== fdh (Formate dehydrogenase), Neurospora crassa [Q07103] ==

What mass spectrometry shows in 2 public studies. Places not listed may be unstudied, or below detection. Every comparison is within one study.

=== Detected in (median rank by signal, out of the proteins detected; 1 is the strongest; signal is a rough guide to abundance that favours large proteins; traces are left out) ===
* conidia: #210 of 3600 (1 study)
* cultured cells: #270 of 3600 (1 study)
* mycelium: #490 of 3600 (1 study)